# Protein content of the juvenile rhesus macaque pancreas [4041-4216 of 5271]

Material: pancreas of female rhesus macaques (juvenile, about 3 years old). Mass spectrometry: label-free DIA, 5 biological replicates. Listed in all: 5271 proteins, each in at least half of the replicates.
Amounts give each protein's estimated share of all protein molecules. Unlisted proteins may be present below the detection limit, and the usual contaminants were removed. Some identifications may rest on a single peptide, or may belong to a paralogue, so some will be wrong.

- EGK_10917 (Serine/threonine-protein kinase VRK3) [G7NLQ9]	5.9 ppm, found in 4 of 5
- CARM1 (Histone-arginine methyltransferase CARM1) [F7FM60]	5.9 ppm
- BTAF1 (B-TFIID TATA-box binding protein associated factor 1) [A0A1D5Q9F4]	5.9 ppm
- EGK_16402 (Zinc finger RNA-binding protein) [G7MV20]	5.9 ppm
- SRPK2 (non-specific serine/threonine protein kinase) [A0A1D5Q1L9]	5.9 ppm
- FHL3 (Four and a half LIM domains protein 3) [A0A1D5QLX7]	5.9 ppm
- CCS (Copper chaperone for superoxide dismutase) [F7FL64]	5.9 ppm, found in 4 of 5
- MRPS15 (Small ribosomal subunit protein uS15m) [F6TU46]	5.9 ppm
- QNG1 (Queuosine 5'-phosphate N-glycosylase/hydrolase) [F6WZW8]	5.9 ppm
- EGK_21334 (CF120 protein) [G8F166]	5.9 ppm, found in 3 of 5
- AKAP13 (A-kinase anchor protein 13) [F6WPW9]	5.9 ppm, found in 4 of 5
- DTYMK (Thymidylate kinase) [F7H337]	5.9 ppm
- F6S127	5.9 ppm
- NSA2 (Ribosome biogenesis protein NSA2 homolog) [F6USY1]	5.9 ppm
- MAMU-DPA (MHC class II antigen) [M9V568]	5.9 ppm, found in 3 of 5
- LOC712324 (COMM domain containing 4) [A0A1D5QNJ5]	5.9 ppm
- DIPK1A (Divergent protein kinase domain 1A) [A0A1D5QEK3]	5.9 ppm
- XRN1 (5'-3' exoribonuclease 1) [F6WU61]	5.9 ppm
- A0A1D5RB34	5.9 ppm
- A0A0F7J4C8 (Cyclic GMP-AMP synthase)	5.9 ppm, found in 3 of 5
- PIK3R1 (Phosphatidylinositol 3-kinase regulatory subunit alpha) [F7BZL6]	5.9 ppm
- SLC35C1 (Solute carrier family 35 member C1) [F6T786]	5.8 ppm
- ME2 (Malic enzyme) [A0A1D5Q5Y2]	5.8 ppm
- F7EX02	5.8 ppm, found in 4 of 5
- SCAF8 (SR-related CTD associated factor 8) [A0A1D5RGI0]	5.8 ppm, found in 4 of 5
- ARHGEF7 (Rho guanine nucleotide exchange factor 7) [F7HJW1]	5.8 ppm
- EGK_15149 (Probable arginine--tRNA ligase, mitochondrial) [G7MPW1]	5.8 ppm
- EGK_20030 (Transcription initiation factor TFIID subunit 5) [G7N119]	5.8 ppm
- TOR1A (Torsin) [H9FQW3]	5.8 ppm
- ATXN3 (ubiquitinyl hydrolase 1) [A0A1D5QJ89]	5.8 ppm
- ARHGEF18 (Rho guanine nucleotide exchange factor 18 isoform b) [H9F3R2]	5.8 ppm
- PM20D2 (Xaa-Arg dipeptidase) [F6TN77]	5.8 ppm, found in 3 of 5
- F7GS25	5.8 ppm
- CFH-L (Complement factor H-like protein) [S4UE99]	5.8 ppm
- TAMM41 (Phosphatidate cytidylyltransferase, mitochondrial) [A0A1D5Q7C4]	5.8 ppm, found in 3 of 5
- PALM3 (Paralemmin 3) [F7FV52]	5.8 ppm, found in 4 of 5
- F6WGX8	5.8 ppm, found in 4 of 5
- EPN3 (Epsin 3) [F7H9Q1]	5.8 ppm
- ALKBH3 (Alpha-ketoglutarate-dependent dioxygenase alkB homolog 3) [F7HUA6]	5.8 ppm, found in 4 of 5
- CDKN1B (Cyclin-dependent kinase inhibitor 1B) [A0A1D5RC88]	5.8 ppm
- TMT1B (Methyltransferase-like protein 7B) [F6X6T3]	5.8 ppm, found in 4 of 5
- HIP1 (Huntingtin-interacting protein 1) [A0A1D5QH84]	5.8 ppm
- DHRS3 (Short-chain dehydrogenase/reductase 3) [F6U5I2]	5.8 ppm
- RTN1 (Reticulon) [I2CY00]	5.8 ppm
- EGK_05434 (Dysferlin) [G7NAB2]	5.8 ppm
- F6RJP2	5.8 ppm
- NUDT15 (Nucleotide triphosphate diphosphatase NUDT15) [H9EYN4]	5.8 ppm
- RAA1 (Angiogenin) [F7GKW9]	5.8 ppm, found in 4 of 5
- CLASP1 (Cytoplasmic linker associated protein 1) [A0A1D5Q126]	5.7 ppm
- A0A1D5Q0S3 (Uncharacterized protein)	5.7 ppm
- EXD2 (Exonuclease 3'-5' domain-containing protein 2) [F7B2V9]	5.7 ppm
- NOL9 (Polynucleotide 5'-hydroxyl-kinase NOL9) [F7GVZ7]	5.7 ppm, found in 4 of 5
- EIF2AK3 (Eukaryotic translation initiation factor 2-alpha kinase 3) [F7H8D0]	5.7 ppm
- CHID1 (Chitinase domain-containing protein 1) [A0A1D5QC79]	5.7 ppm
- A0A1D5R568	5.7 ppm, found in 3 of 5
- A0A1D5RJA5	5.7 ppm
- GJB1 (Gap junction protein) [G7NRV4]	5.7 ppm, found in 4 of 5
- MASP2 (Mannan-binding lectin serine protease 2) [F6SW75]	5.7 ppm
- PCID2 (PCI domain-containing protein 2) [H9EUI7]	5.7 ppm
- C3H7orf50 (Chromosome 3 C7orf50 homolog) [A0A1D5QIL1]	5.7 ppm
- A0A1D5R3J7	5.7 ppm
- LARP4B (La ribonucleoprotein 4B) [A0A1D5QYJ6]	5.7 ppm, found in 4 of 5
- A0A1D5Q5I4	5.7 ppm, found in 3 of 5
- NF2 (NF2, moesin-ezrin-radixin like (MERLIN) tumor suppressor) [F6RI51]	5.7 ppm, found in 3 of 5
- MRPL14 (Large ribosomal subunit protein uL14m) [F7B3S2]	5.7 ppm, found in 4 of 5
- FLRT2 (Fibronectin leucine rich transmembrane protein 2) [F7BEN4]	5.7 ppm
- TBCE (Tubulin-specific chaperone E) [F6VBW2]	5.7 ppm
- MAP3K7 (Mitogen-activated protein kinase kinase kinase 7) [F7H6S1]	5.7 ppm, found in 4 of 5
- F7G828	5.7 ppm
- A0A1D5R9T0	5.7 ppm
- SRBD1 (S1 RNA-binding domain-containing protein 1) [F7E7F1]	5.7 ppm
- MOCS3 (Adenylyltransferase and sulfurtransferase MOCS3) [F7H4A1]	5.7 ppm, found in 4 of 5
- F7D9S4	5.7 ppm
- A0A1D5RCC2	5.7 ppm, found in 4 of 5
- NAPRT (Nicotinate phosphoribosyltransferase) [F7GRT0]	5.7 ppm
- COL28A1 (Collagen alpha-1(XXVIII) chain) [A0A1D5R744]	5.6 ppm
- NOA1 (Nitric oxide associated 1) [F6YGZ5]	5.6 ppm
- NRCAM (Neuronal cell adhesion molecule) [A0A1D5QVZ4]	5.6 ppm
- FMO4 (Flavin-containing monooxygenase) [F7D7C4]	5.6 ppm
- SMARCA2 (SWI/SNF related, matrix associated, actin dependent regulator of chromatin, subfamily a, member 2) [A0A1D5Q2T8]	5.6 ppm
- RBPMS (RNA binding protein, mRNA processing factor) [F6YR70]	5.6 ppm
- PPP1CC (Serine/threonine-protein phosphatase) [F7GFT6]	5.6 ppm, found in 4 of 5
- G7NJH9	5.6 ppm
- A0A1D5QA16	5.6 ppm
- GATAD2B (GATA zinc finger domain containing 2B) [G7MDS6]	5.6 ppm, found in 4 of 5
- EGK_17525 (Paracingulin) [G7MXJ1]	5.6 ppm
- MAN2B2 (Alpha-mannosidase) [F7GM36]	5.6 ppm, found in 4 of 5
- GATC (Glutamyl-tRNA(Gln) amidotransferase subunit C, mitochondrial) [G7N5Y7]	5.6 ppm, found in 3 of 5
- FBXO3 (F-box only protein 3) [A0A1D5QSZ2]	5.6 ppm
- A0A1D5Q0H3	5.6 ppm, found in 3 of 5
- METTL16 (U6 small nuclear RNA (adenine-(43)-N(6))-methyltransferase) [F7DQI0]	5.6 ppm
- OSBPL9 (Oxysterol-binding protein) [F6QX47]	5.6 ppm
- TOP3B (DNA topoisomerase) [F6QNQ6]	5.6 ppm
- VPS41 (Vacuolar protein sorting-associated protein 41 homolog) [A0A1D5QJ16]	5.6 ppm
- ERGIC2 (Endoplasmic reticulum-Golgi intermediate compartment protein) [F7AGJ9]	5.6 ppm
- DENND4C (DENN domain containing 4C) [F7HT26]	5.6 ppm, found in 4 of 5
- EGK_06509 (Olfactomedin-like protein 1) [G7NDZ2]	5.6 ppm, found in 4 of 5
- G7NEN3	5.6 ppm, found in 4 of 5
- LUC7L (LUC7 like) [G7NQC4]	5.6 ppm
- I2CVM6	5.6 ppm
- NUP62 (Nuclear pore glycoprotein p62) [F6ZN69]	5.6 ppm
- EGK_18277 (Nesprin-2) [G7MY99]	5.6 ppm, found in 4 of 5
- ARAF (non-specific serine/threonine protein kinase) [H9FU32]	5.6 ppm
- F7BLV9	5.6 ppm, found in 4 of 5
- ATG4A (Cysteine protease) [F7EQK3]	5.6 ppm, found in 4 of 5
- A0A1D5QZV7	5.6 ppm, found in 3 of 5
- GALNT3 (Polypeptide N-acetylgalactosaminyltransferase) [F6R689]	5.6 ppm
- NUP153 (Nuclear pore complex protein Nup153) [A0A1D5R0K3]	5.6 ppm
- FGGY (FGGY carbohydrate kinase domain containing) [F6PQA2]	5.6 ppm
- AKT1 (RAC-alpha serine/threonine-protein kinase) [F6RCU6]	5.6 ppm
- TMEM160 (Transmembrane protein 160) [F7FWB6]	5.6 ppm, found in 3 of 5
- DCTPP1 (dCTP pyrophosphatase 1) [A0A1D5QTQ8]	5.5 ppm
- PGM2L1 (Glucose 1,6-bisphosphate synthase) [F7HRY0]	5.5 ppm
- A0A1D5QXW7	5.5 ppm, found in 3 of 5
- LAMA5 (Laminin subunit alpha-5) [H9FH10]	5.5 ppm
- A0A1D5QYU8	5.5 ppm, found in 4 of 5
- TGFB1I1 (Transforming growth factor beta-1-induced transcript 1 protein) [A0A1D5QK16]	5.5 ppm
- PBXIP1 (Pre-B-cell leukemia transcription factor-interacting protein 1) [H9FXK4]	5.5 ppm
- WDR36 (WD repeat domain 36) [A0A1D5QYT3]	5.5 ppm
- CYBA (Cytochrome b-245 light chain) [F7D4K1]	5.5 ppm, found in 3 of 5
- A0A1D5QSG5	5.5 ppm
- STX16 (Aminopeptidase like 1) [F6QT47]	5.5 ppm
- EXOG (Nuclease EXOG, mitochondrial) [F6ZPL3]	5.5 ppm
- LOC720399 (3-keto-steroid reductase/17-beta-hydroxysteroid dehydrogenase 7) [F7HJP6]	5.5 ppm, found in 3 of 5
- EML3 (Echinoderm microtubule-associated protein-like 3) [H9FSH0]	5.5 ppm
- LIG4 (DNA ligase) [F7DY21]	5.5 ppm, found in 4 of 5
- ENTPD5 (nucleoside diphosphate phosphatase) [F7ANV4]	5.5 ppm
- CCDC186 (CTCL tumor antigen L14-2) [G7N162]	5.5 ppm
- CAMSAP3 (Calmodulin-regulated spectrin-associated protein 3 isoform 2) [I2CXE6]	5.5 ppm
- FBXL20 (F-box/LRR-repeat protein 2) [F7HC13]	5.5 ppm
- RABGEF1 (Rab5 GDP/GTP exchange factor) [H9FT35]	5.5 ppm
- A0A1D5QBM6	5.5 ppm
- ARB2A (ARB2 cotranscriptional regulator A) [I0FGB6]	5.5 ppm
- PATJ (InaD-like protein) [A0A1D5QRJ6]	5.5 ppm, found in 4 of 5
- ARHGAP12 (Rho GTPase-activating protein 12) [F6SEY9]	5.5 ppm
- COMMD9 (COMM domain containing 9) [A0A1D5QYI2]	5.5 ppm, found in 4 of 5
- DOCK11 (Dedicator of cytokinesis 11) [F7D203]	5.5 ppm
- DDX41 (Probable ATP-dependent RNA helicase DDX41) [G7MUG5]	5.5 ppm
- TAPBPL (Tapasin-related protein) [F7BYR4]	5.5 ppm
- MAFF (MAF bZIP transcription factor F) [A0A1D5QFZ7]	5.5 ppm, found in 4 of 5
- A0A1D5RI44	5.4 ppm
- F6VTE1	5.4 ppm
- EGFR (Receptor protein-tyrosine kinase) [A0A1D5QLH2]	5.4 ppm
- LDAH (Lipid droplet-associated hydrolase) [A0A1D5Q6Z1]	5.4 ppm
- EGK_18995 (Armadillo repeat-containing protein 1) [G7MZG3]	5.4 ppm, found in 4 of 5
- BRCA2 (BRCA2 DNA repair associated) [F7ER68]	5.4 ppm
- SMG5 (Nonsense-mediated mRNA decay factor) [F6W9F4]	5.4 ppm
- NEU1 (Sialidase-1) [F7EZS0]	5.4 ppm, found in 4 of 5
- CBX8 (Chromobox 8) [H9ZBK9]	5.4 ppm, found in 3 of 5
- F7HTW4	5.4 ppm
- SMAD4 (Mothers against decapentaplegic homolog) [A0A1D5QTT6]	5.4 ppm
- SMG8 (Nonsense-mediated mRNA decay factor SMG8) [F7HS41]	5.4 ppm, found in 4 of 5
- STAG1 (Cohesin subunit SA) [A0A1D5QR54]	5.4 ppm
- TINF2 (Magnesium-dependent phosphatase 1) [A0A1D5RB17]	5.4 ppm, found in 3 of 5
- BAD (BCL2 associated agonist of cell death) [A0A1D5QBW1]	5.4 ppm, found in 3 of 5
- ANAPC7 (Anaphase-promoting complex subunit 7) [G7N5G4]	5.4 ppm, found in 4 of 5
- MZT2B (Mitotic spindle organizing protein 2B) [F7FMB4]	5.4 ppm
- A0A1D5QDD6	5.4 ppm
- ZNF638 (Zinc finger protein 638) [A0A1D5Q838]	5.4 ppm, found in 4 of 5
- CHD4 (Chromodomain-helicase-DNA-binding protein 4) [F6ZS61]	5.4 ppm
- A0A1D5RAY5	5.4 ppm
- TP53BP2 (Tumor protein p53 binding protein 2) [F6TIN7]	5.4 ppm, found in 4 of 5
- STYXL1 (Serine/threonine/tyrosine interacting like 1) [A0A1D5QCI8]	5.4 ppm
- B6CJX9	5.4 ppm
- F7GZF7	5.4 ppm
- A0A1D5QB24	5.4 ppm, found in 4 of 5
- EGK_04169 (Glycolipid transfer protein) [G7N5F7]	5.4 ppm, found in 3 of 5
- PARP3 (Poly [ADP-ribose] polymerase) [F6ZFV9]	5.4 ppm, found in 4 of 5
- F6QED1	5.4 ppm, found in 3 of 5
- EGK_21210 (SWI/SNF Subunit INI1 DNA binding domain-containing protein) [G8F1D5]	5.4 ppm, found in 3 of 5
- NFU1 (NFU1 iron-sulfur cluster scaffold homolog, mitochondrial) [G7NA86]	5.3 ppm
- THOC1 (THO complex subunit 1) [G7NKF9]	5.3 ppm, found in 3 of 5
- DHRS4 (Dehydrogenase/reductase SDR family member 4) [H9F5A8]	5.3 ppm, found in 3 of 5
- G3BP2 (Ras GTPase-activating protein-binding protein 2) [G7MT20]	5.3 ppm, found in 4 of 5
- RBM15 (RNA-binding protein 15) [F6V5Q1]	5.3 ppm
- LRRFIP2 (Leucine-rich repeat flightless-interacting protein 2) [A0A1D5RDZ9]	5.3 ppm